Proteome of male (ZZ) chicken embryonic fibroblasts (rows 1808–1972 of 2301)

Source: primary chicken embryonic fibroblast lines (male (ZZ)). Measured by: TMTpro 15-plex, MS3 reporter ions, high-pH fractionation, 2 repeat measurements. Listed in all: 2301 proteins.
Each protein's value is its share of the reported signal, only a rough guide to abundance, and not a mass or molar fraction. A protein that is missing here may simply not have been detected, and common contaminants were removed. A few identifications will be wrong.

1808. Actin-related protein 2/3 complex subunit (ARPC1A) — 35 ppm
1809. 40S ribosomal protein S27 (RPS27L) — 35 ppm
1810. Small nuclear ribonucleoprotein Sm D3 (SNRPD3) — 35 ppm
1811. submitted name: Splicing factor 3a subunit 1 (SF3A1) — 35 ppm
1812. DNA polymerase (POLB) — 35 ppm
1813. submitted name: Diazepam binding inhibitor, acyl-CoA binding protein (DBI) — 34 ppm
1814. Pyruvate carboxylase (PYC) — 34 ppm
1815. submitted name: N-acetyltransferase 8B (putative,/pseudo (NAT8B) — 34 ppm
1816. submitted name: GRB10 interacting GYF protein 2 (GIGYF2) — 34 ppm
1817. submitted name: Golgi reassembly stacking protein 2 (GORASP2) — 34 ppm
1818. submitted name: DIS3 homolog, exosome endoribonuclease and 3'-5' exoribonuclease (DIS3) — 34 ppm
1819. Peptidase M10A matrix metallopeptidase C-terminal domain-containing protein (LOC121108129) — 34 ppm
1820. ubiquitinyl hydrolase 1 (USP24) — 34 ppm
1821. Histone H1 (P09987) — 34 ppm
1822. submitted name: Splicing factor 3a subunit 3 (SF3A3) — 34 ppm
1823. m7GpppX diphosphatase (DCPS) — 34 ppm
1824. TBC1 domain family member 23 (TBC1D23) — 34 ppm
1825. submitted name: Trafficking protein particle complex subunit 12 (TRAPPC12) — 34 ppm
1826. Mevalonate kinase (MVK) — 34 ppm
1827. FERM, ARHGEF and pleckstrin domain-containing protein 1 (FARP1) — 34 ppm
1828. threonine--tRNA ligase (TARSL2) — 34 ppm
1829. Probable cytosolic iron-sulfur protein assembly protein CIAO1 (CIAO1) — 33 ppm
1830. glutaminase (GLS2) — 33 ppm
1831. non-specific serine/threonine protein kinase (PAK1) — 33 ppm
1832. Isocitrate dehydrogenase (RCJMB04_9n20) — 33 ppm
1833. submitted name: GTP-binding protein (cRhoA) — 33 ppm
1834. submitted name: Nucleoporin 50 (NUP50) — 33 ppm
1835. submitted name: WD repeat domain 75 (WDR75) — 33 ppm
1836. submitted name: Protein phosphatase 1 regulatory subunit 7 (PPP1R7) — 33 ppm
1837. Histone acetyltransferase type B catalytic subunit (HAT1) — 33 ppm
1838. submitted name: Actin filament associated protein 1 (AFAP1) — 33 ppm
1839. NADPH--cytochrome P450 reductase (POR) — 33 ppm
1840. submitted name: Elongin B (ELOB) — 33 ppm
1841. NADH dehydrogenase [ubiquinone] 1 alpha subcomplex assembly factor 4 (NDUFAF4) — 33 ppm
1842. submitted name: Dyskerin pseudouridine synthase 1 (DKC1) — 33 ppm
1843. submitted name: Wolframin ER transmembrane glycoprotein (WFS1) — 33 ppm
1844. submitted name: Protein tyrosine phosphatase, non-receptor type 9 (PTPN9) — 33 ppm
1845. submitted name: Chromosome 9 open reading frame 78 (C9orf78) — 32 ppm
1846. submitted name: MYB binding protein 1a (MYBBP1A) — 32 ppm
1847. ADP-ribosylation factor 6 (ARF6) — 32 ppm
1848. U3 small nucleolar RNA-associated protein 15 homolog (UTP15) — 32 ppm
1849. submitted name: CCZ1 vacuolar protein trafficking and biosis associated homolog (S. cerevisiae) (CCZ1) — 32 ppm
1850. submitted name: Aldo-keto reductase family 7 like (gene/pseudogene) (AKR7A2) — 32 ppm
1851. signal peptidase I (SEC11A) — 32 ppm
1852. dynamin GTPase (DNM1) — 32 ppm
1853. submitted name: Transforming growth factor beta regulator 4 (TBRG4) — 32 ppm
1854. ATP-citrate synthase (RCJMB04_6f14) — 32 ppm
1855. Phosphomannomutase (RCJMB04_20k18) — 31 ppm
1856. submitted name: Pleckstrin homology like domain family B member 1 (PHLDB1) — 31 ppm
1857. Lysyl oxidase homolog (LOX) — 31 ppm
1858. Ribosome biogenesis protein WDR12 (WDR12) — 31 ppm
1859. Signal peptidase complex catalytic subunit SEC11 (SEC11C) — 31 ppm
1860. Transcription elongation factor spt6 (SUPT6H) — 31 ppm
1861. submitted name: Signal transducing adaptor molecule (STAM) — 31 ppm
1862. submitted name: Chromobox 5 (CBX5) — 31 ppm
1863. NADH dehydrogenase [ubiquinone] flavoprotein 2, mitochondrial (NDUFV2) — 31 ppm
1864. Cystathionine gamma-lyase (CTH) — 31 ppm
1865. submitted name: Unc-119 lipid binding chaperone B (UNC119B) — 31 ppm
1866. U4/U6 small nuclear ribonucleoprotein Prp3 (PRPF3) — 31 ppm
1867. DH domain-containing protein (A0A8V0WZG3) — 31 ppm
1868. NADH dehydrogenase [ubiquinone] 1 beta subcomplex subunit 11, mitochondrial (NDUFB11) — 31 ppm
1869. protein-histidine N-methyltransferase (SETD3) — 31 ppm
1870. submitted name: Serine and arginine rich splicing factor 11 (SRSF11) — 30 ppm
1871. Nipped-B protein (LOC427439) — 30 ppm
1872. submitted name: Thymosin beta 15B (TMSB15B) — 30 ppm
1873. Casein kinase II subunit alpha (CSNK2A1) — 30 ppm
1874. submitted name: RAB34, member RAS oncogene family (RAB34) — 30 ppm
1875. submitted name: Family with sequence similarity 210 member A (FAM210A) — 30 ppm
1876. DNA mismatch repair protein (MSH2) — 30 ppm
1877. Protein-L-isoaspartate O-methyltransferase (PCMT1) — 30 ppm
1878. submitted name: RAB7B, member RAS oncogene family (RAB7B) — 30 ppm
1879. submitted name: H2A histone family, member Y (H2AFY) — 30 ppm
1880. Importin subunit alpha (KPNA2) — 30 ppm
1881. submitted name: Cyclin dependent kinase 17 (CDK17) — 30 ppm
1882. ER lumen protein-retaining receptor (KDELR2) — 30 ppm
1883. submitted name: DLG associated protein 4 (DLGAP4) — 29 ppm
1884. Tuftelin-interacting protein 11 (TFIP11) — 29 ppm
1885. submitted name: Armadillo repeat containing 6 (ARMC6) — 29 ppm
1886. submitted name: Stomatin (STOM) — 29 ppm
1887. NEDD8-activating enzyme E1 catalytic subunit (UBA3) — 29 ppm
1888. submitted name: DEK proto-onco (DEK) — 29 ppm
1889. submitted name: NudC domain containing 2 (NUDCD2) — 29 ppm
1890. submitted name: Cysteine rich with EGF like domains 2 (CRELD2) — 29 ppm
1891. submitted name: Tetratricopeptide repeat domain 37 (TTC37) — 29 ppm
1892. FHA domain-containing protein (MKI67) — 29 ppm
1893. submitted name: Caspase 8 (CASP8) — 29 ppm
1894. submitted name: Caspase-3 (CASP3) — 29 ppm
1895. submitted name: SWI/SNF related, matrix associated, actin dependent regulator of chromatin subfamily c member 1 (SMARCC1) — 28 ppm
1896. submitted name: Nuclear FMR1 interacting protein 2 (NUFIP2) — 28 ppm
1897. submitted name: VPS33B late endosome and lysosome associated (VPS33B) — 28 ppm
1898. submitted name: MOB kinase activator 2 (MOB2) — 28 ppm
1899. submitted name: Exocyst complex component 1 (EXOC1) — 28 ppm
1900. Sugar phosphate phosphatase (ARMT1) — 28 ppm
1901. Secretory carrier-associated membrane protein (SCAMP1) — 28 ppm
1902. submitted name: Prefoldin subunit 5 (PFDN5) — 28 ppm
1903. submitted name: Syntaxin 12 (STX12) — 28 ppm
1904. Serine/threonine-protein phosphatase (PPP3CA) — 28 ppm
1905. MICOS complex subunit (APOO) — 28 ppm
1906. submitted name: Pseudopodium enriched atypical kinase 1 (PEAK1) — 28 ppm
1907. Ribosomal RNA-processing protein 4 (EXOSC2) — 28 ppm
1908. Ras-related protein Rab-4 (RAB4A) — 28 ppm
1909. submitted name: Elongation factor like GTPase 1 (EFL1) — 28 ppm
1910. Signal recognition particle 14 kDa protein (SRP14) — 28 ppm
1911. Exosome complex component RRP45 (EXOSC9) — 28 ppm
1912. Acyl-coenzyme A oxidase (ACOX1) — 28 ppm
1913. Transmembrane 9 superfamily member (TM9SF4) — 28 ppm
1914. non-specific serine/threonine protein kinase (TRIO) — 28 ppm
1915. submitted name: High mobility group nucleosomal binding domain 4 (HMGN4) — 28 ppm
1916. COMM domain-containing protein (COMMD6) — 28 ppm
1917. submitted name: Bridging integrator 1 (BIN1) — 28 ppm
1918. Ribonucloprotein (NHP2) — 28 ppm
1919. submitted name: Cyclin dependent kinase 9 (CDK9) — 28 ppm
1920. Ras GTPase-activating protein 1 (RASA1) — 27 ppm
1921. Palmitoyl-protein thioesterase 1 (RCJMB04_15o4) — 27 ppm
1922. Nuclear pore complex protein Nup93 (NUP93) — 27 ppm
1923. submitted name: Selenocysteine lyase (SCLY) — 27 ppm
1924. Mitochondrial import inner membrane translocase subunit TIM44 (TIMM44) — 27 ppm
1925. submitted name: THO complex 1 (THOC1) — 27 ppm
1926. DHB11 dehydrogenase (HSD17B13) — 27 ppm
1927. V-type proton ATPase subunit C (ATP6V1C1) — 27 ppm
1928. submitted name: Sperm associated antigen 9 (SPAG9) — 27 ppm
1929. submitted name: Charged multivesicular body protein 1A (CHMP1A) — 27 ppm
1930. submitted name: WD repeat domain 82 (WDR82) — 27 ppm
1931. submitted name: Lymphocyte antigen 75 (LY75) — 27 ppm
1932. 5'-3' exoribonuclease 2 (XRN2) — 27 ppm
1933. submitted name: CCP2 transcription factor (A7VJA9) — 27 ppm
1934. 2-iminobutanoate/2-iminopropanoate deaminase (RIDA) — 27 ppm
1935. submitted name: Sarcoglycan epsilon (SGCE) — 27 ppm
1936. submitted name: Transformer-2 beta (Q9DDU8) — 26 ppm
1937. submitted name: Uncharacterized protein (DAPK3) — 26 ppm
1938. submitted name: Family with sequence similarity 49 member A (FAM49A) — 26 ppm
1939. submitted name: Synaptogyrin 2 (SYNGR2) — 26 ppm
1940. submitted name: Thioredoxin related transmembrane protein 2 (TMX2) — 26 ppm
1941. submitted name: TBC1 domain family member 9B (TBC1D9B) — 26 ppm
1942. carnitine O-palmitoyltransferase (CPT1A) — 26 ppm
1943. submitted name: Cleavage stimulation factor subunit 2 (CSTF2) — 26 ppm
1944. Guided entry of tail-anchored proteins factor (CAMLG) — 26 ppm
1945. submitted name: UTP6, small subunit processome component (UTP6) — 26 ppm
1946. submitted name: Epoxide hydrolase 2 (EPHX2) — 26 ppm
1947. submitted name: Keratin 9-like cysteine-rich family 1 (K9LC1) — 26 ppm
1948. submitted name: Nucleolar protein interacting with the FHA domain of MKI67 (NIFK) — 26 ppm
1949. Formin like 3 (LOC121108098) — 26 ppm
1950. submitted name: Enoyl-CoA delta isomerase 2 (ECI2) — 26 ppm
1951. submitted name: Sphingosine-1-phosphate lyase 1 (SGPL1) — 26 ppm
1952. RNA helicase (DDX27) — 26 ppm
1953. P-type domain-containing protein (GAA2) — 25 ppm
1954. submitted name: Methyl-CpG binding domain protein 2 (MBD2) — 25 ppm
1955. submitted name: Coiled-coil domain containing 124 (CCDC124) — 25 ppm
1956. submitted name: Regulator of chromosome condensation 1 (RCC1) — 25 ppm
1957. Syntaxin-18 (STX18) — 25 ppm
1958. submitted name: Exosome component 8 (EXOSC8) — 25 ppm
1959. DNA topoisomerase 2 (TOP2A) — 25 ppm
1960. submitted name: X-ray repair cross complementing 6 (XRCC6) — 25 ppm
1961. submitted name: Family with sequence similarity 129 member A (FAM129A) — 25 ppm
1962. submitted name: Mitochondrial ribosomal protein L10 (MRPL10) — 25 ppm
1963. Death domain-containing protein (A0A8V0ZTG3) — 25 ppm
1964. Oxysterol-binding protein (OSBPL6) — 25 ppm
1965. submitted name: Latent transforming growth factor beta binding protein 1 (LTBP1) — 25 ppm
1966. Tripartite motif-containing protein 47 (TRIM47) — 25 ppm
1967. submitted name: Fas associated factor family member 2 (FAF2) — 25 ppm
1968. submitted name: ArfGAP with FG repeats 1 (AGFG1) — 25 ppm
1969. submitted name: PBX homeobox 1 (PBX1A) — 25 ppm
1970. Hexosyltransferase (CHPF) — 25 ppm
1971. Clathrin light chain (CLTA) — 25 ppm
1972. submitted name: Mitogen-activated protein kinase kinase 4 (MAP2K4) — 25 ppm